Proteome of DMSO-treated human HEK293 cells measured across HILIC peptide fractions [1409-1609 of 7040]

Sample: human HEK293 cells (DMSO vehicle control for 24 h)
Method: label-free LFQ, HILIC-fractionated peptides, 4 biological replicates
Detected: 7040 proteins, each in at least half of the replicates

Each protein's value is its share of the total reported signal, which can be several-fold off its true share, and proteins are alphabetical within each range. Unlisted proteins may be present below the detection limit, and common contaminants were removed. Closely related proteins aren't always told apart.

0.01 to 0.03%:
symbol,description
AARS2,"Alanine--tRNA ligase, mitochondrial"
ACBD3,Golgi resident protein GCP60
ACOT9,"Acyl-coenzyme A thioesterase 9, mitochondrial"
ACSL4,Long-chain-fatty-acid--CoA ligase 4
ADI1,Acireductone dioxygenase
AFDN,Afadin
AFG2A,ATPase family gene 2 protein homolog A
AK1,Adenylate kinase isoenzyme 1
ALDH1B1,"Aldehyde dehydrogenase X, mitochondrial"
ALDH5A1,"Succinate-semialdehyde dehydrogenase, mitochondrial"
AP1B1,AP-1 complex subunit beta-1
AP3S1,AP-3 complex subunit sigma-1
APMAP,Adipocyte plasma membrane-associated protein
ARID4B,AT-rich interactive domain-containing protein 4B
ARL3,ADP-ribosylation factor-like protein 3
ARMT1,Damage-control phosphatase ARMT1
ATOX1,Copper transport protein ATOX1
ATP5MF,"ATP synthase F(0) complex subunit f, mitochondrial"
ATP5PF,"ATP synthase peripheral stalk subunit F6, mitochondrial"
ATP6V1E1,V-type proton ATPase subunit E 1
BOP1,Ribosome biogenesis protein BOP1
CCAR1,Cell division cycle and apoptosis regulator protein 1
CD9,CD9 antigen
CD99,CD99 antigen
CENPF,Centromere protein F
CFDP1,Craniofacial development protein 1
CNP,"2',3'-cyclic-nucleotide 3'-phosphodiesterase"
COPS4,COP9 signalosome complex subunit 4
CRACD,Capping protein-inhibiting regulator of actin dynamics
CRK,Adapter molecule crk
CRYZ,Quinone oxidoreductase
CSRP1,Cysteine and glycine-rich protein 1
CSTF2T,Cleavage stimulation factor subunit 2 tau variant
CYB5A,Cytochrome b5
CZIB,CXXC motif containing zinc binding protein
DARS2,"Aspartate--tRNA ligase, mitochondrial"
DBNL,Drebrin-like protein
DDRGK1,DDRGK domain-containing protein 1
DDX24,ATP-dependent RNA helicase DDX24
DDX27,Probable ATP-dependent RNA helicase DDX27
DDX42,ATP-dependent RNA helicase DDX42
DDX56,Probable ATP-dependent RNA helicase DDX56
DHX16,Pre-mRNA-splicing factor ATP-dependent RNA helicase DHX16
DHX30,ATP-dependent RNA helicase DHX30
DNAJA3,"DnaJ homolog subfamily A member 3, mitochondrial"
DPY30,Protein dpy-30 homolog
EDC3,Enhancer of mRNA-decapping protein 3
EEA1,Early endosome antigen 1
EMC1,ER membrane protein complex subunit 1
EML4,Echinoderm microtubule-associated protein-like 4
EPB41L3,Band 4.1-like protein 3
EXOSC6,Exosome complex component MTR3
FAIM,Fas apoptotic inhibitory molecule 1
FAM120A,Constitutive coactivator of PPAR-gamma-like protein 1
FAU,Ubiquitin-like FUBI-ribosomal protein eS30 fusion protein
FDFT1,Squalene synthase
FIS1,Mitochondrial fission 1 protein
FKBP2,Peptidyl-prolyl cis-trans isomerase FKBP2
FOCAD,Focadhesin
GAPVD1,GTPase-activating protein and VPS9 domain-containing protein 1
GLRX5,"Glutaredoxin-related protein 5, mitochondrial"
GLUL,Glutamine synthetase
GSPT2,Eukaryotic peptide chain release factor GTP-binding subunit ERF3B
GTF2F1,General transcription factor IIF subunit 1
HDDC2,5'-deoxynucleotidase HDDC2
HEXB,Beta-hexosaminidase subunit beta
HK1,Hexokinase-1
HMBS,Porphobilinogen deaminase
HMGA2,High mobility group protein HMGI-C
HSPA14,Heat shock 70 kDa protein 14
HSPB1,Heat shock protein beta-1
IDH3B,"Isocitrate dehydrogenase [NAD] subunit beta, mitochondrial"
IK,Protein Red
ILKAP,Integrin-linked kinase-associated serine/threonine phosphatase 2C
IMPA1,Inositol monophosphatase 1
IRS2,Insulin receptor substrate 2
KDM1B,Lysine-specific histone demethylase 2
KIF2A,Kinesin-like protein KIF2A
KIFC1,Kinesin-like protein KIFC1
LPCAT1,Lysophosphatidylcholine acyltransferase 1
LSM2,U6 snRNA-associated Sm-like protein LSm2
LSM4,U6 snRNA-associated Sm-like protein LSm4
MAP1S,Microtubule-associated protein 1S
MAP2K1,Dual specificity mitogen-activated protein kinase kinase 1
MCCC2,"Methylcrotonoyl-CoA carboxylase beta chain, mitochondrial"
MDN1,Midasin
ME2,"NAD-dependent malic enzyme, mitochondrial"
MESD,LRP chaperone MESD
MOB1B,MOB kinase activator 1B
MRPL19,Large ribosomal subunit protein bL19m
MRPL20,Large ribosomal subunit protein bL20m
MRPL3,Large ribosomal subunit protein uL3m
MRPL4,Large ribosomal subunit protein uL4m
MRPS34,Small ribosomal subunit protein mS34
MTX2,Metaxin-2
NCAPG,Condensin complex subunit 3
NCOR1,Nuclear receptor corepressor 1
NDRG3,Protein NDRG3
NDUFA9,"NADH dehydrogenase [ubiquinone] 1 alpha subcomplex subunit 9, mitochondrial"
NDUFB4,NADH dehydrogenase [ubiquinone] 1 beta subcomplex subunit 4
NDUFB6,NADH dehydrogenase [ubiquinone] 1 beta subcomplex subunit 6
NDUFS8,"NADH dehydrogenase [ubiquinone] iron-sulfur protein 8, mitochondrial"
NHERF1,Na(+)/H(+) exchange regulatory cofactor NHE-RF1
NHLRC2,NHL repeat-containing protein 2
NHP2,H/ACA ribonucleoprotein complex subunit 2
NIBAN2,Protein Niban 2
NIF3L1,NIF3-like protein 1
NIP7,60S ribosome subunit biogenesis protein NIP7 homolog
NOC4L,Nucleolar complex protein 4 homolog
NSDHL,"Sterol-4-alpha-carboxylate 3-dehydrogenase, decarboxylating"
NSF,Vesicle-fusing ATPase
NT5C2,Cytosolic purine 5'-nucleotidase
NTMT1,N-terminal Xaa-Pro-Lys N-methyltransferase 1
NUP205,Nuclear pore complex protein Nup205
NUP93,Nuclear pore complex protein Nup93
NVL,Nuclear valosin-containing protein-like
OCIAD1,OCIA domain-containing protein 1
OSBP,Oxysterol-binding protein 1
PAIP1,Polyadenylate-binding protein-interacting protein 1
PARN,Poly(A)-specific ribonuclease PARN
PDHA1,"Pyruvate dehydrogenase E1 component subunit alpha, somatic form, mitochondrial"
PFDN4,Prefoldin subunit 4
PFKL,"ATP-dependent 6-phosphofructokinase, liver type"
PFKM,"ATP-dependent 6-phosphofructokinase, muscle type"
PITPNB,Phosphatidylinositol transfer protein beta isoform
PLEC,Plectin
PLOD1,"Procollagen-lysine,2-oxoglutarate 5-dioxygenase 1"
PM20D2,Xaa-Arg dipeptidase
POLD1,DNA polymerase delta catalytic subunit
POLE3,DNA polymerase epsilon subunit 3
POLR2B,DNA-directed RNA polymerase II subunit RPB2
PPID,Peptidyl-prolyl cis-trans isomerase D
PPME1,Protein phosphatase methylesterase 1
PPP1R12A,Protein phosphatase 1 regulatory subunit 12A
PPP1R8,Nuclear inhibitor of protein phosphatase 1
PPP4C,Serine/threonine-protein phosphatase 4 catalytic subunit
PPP6C,Serine/threonine-protein phosphatase 6 catalytic subunit
PRPF3,U4/U6 small nuclear ribonucleoprotein Prp3
PRPF4,U4/U6 small nuclear ribonucleoprotein Prp4
PSAP,Prosaposin
PSMD14,26S proteasome non-ATPase regulatory subunit 14
PTPN11,Tyrosine-protein phosphatase non-receptor type 11
PYGB,"Glycogen phosphorylase, brain form"
RAC3,Ras-related C3 botulinum toxin substrate 3
RAD23A,UV excision repair protein RAD23 homolog A
RER1,Protein RER1
RFC2,Replication factor C subunit 2
RFC5,Replication factor C subunit 5
RPL36,Large ribosomal subunit protein eL36
RPL7L1,Ribosomal protein uL30-like
RSU1,Ras suppressor protein 1
SAMM50,Sorting and assembly machinery component 50 homolog
SCAF4,SR-related and CTD-associated factor 4
SCAMP3,Secretory carrier-associated membrane protein 3
SEC11A,Signal peptidase complex catalytic subunit SEC11A
SEC24C,Protein transport protein Sec24C
SF3B4,Splicing factor 3B subunit 4
SLC35A4,SLC35A4 upstream open reading frame protein
SLIT2,Slit homolog 2 protein
SMARCC1,SWI/SNF complex subunit SMARCC1
SMARCD2,SWI/SNF-related matrix-associated actin-dependent regulator of chromatin subfamily D member 2
SMNDC1,Survival of motor neuron-related-splicing factor 30
SMYD5,Protein-lysine N-trimethyltransferase SMYD5
SPAG9,C-Jun-amino-terminal kinase-interacting protein 4
STIM1,Stromal interaction molecule 1
TBCD,Tubulin-specific chaperone D
TCEA1,Transcription elongation factor A protein 1
THOP1,Thimet oligopeptidase
TIAL1,Nucleolysin TIAR
TMCO1,Calcium load-activated calcium channel
TMEM165,Putative divalent cation/proton antiporter TMEM165
TMEM214,Transmembrane protein 214
TMEM43,Transmembrane protein 43
TMX2,Thioredoxin-related transmembrane protein 2
TNPO2,Transportin-2
TOMM70,Mitochondrial import receptor subunit TOM70
TSNAX,Translin-associated protein X
TXLNA,Alpha-taxilin
TXLNG,Gamma-taxilin
TXNDC12,Thioredoxin domain-containing protein 12
TYMS,Thymidylate synthase
UBE2G1,Ubiquitin-conjugating enzyme E2 G1
UBXN1,UBX domain-containing protein 1
UCHL5,Ubiquitin carboxyl-terminal hydrolase isozyme L5
UCK2,Uridine-cytidine kinase 2
UFM1,Ubiquitin-fold modifier 1
UHRF2,E3 ubiquitin-protein ligase UHRF2
USO1,General vesicular transport factor p115
UTP20,Small subunit processome component 20 homolog
UTRN,Utrophin
VAPB,Vesicle-associated membrane protein-associated protein B/C
VPS45,Vacuolar protein sorting-associated protein 45
VPS4B,Vacuolar protein sorting-associated protein 4B
WDR77,Methylosome protein WDR77
XRN1,5'-3' exoribonuclease 1
ZC3H13,Zinc finger CCCH domain-containing protein 13
ZC3H15,Zinc finger CCCH domain-containing protein 15
ZFR,Zinc finger RNA-binding protein
ZMPSTE24,CAAX prenyl protease 1 homolog
ZNF787,Zinc finger protein 787
ZRANB2,Zinc finger Ran-binding domain-containing protein 2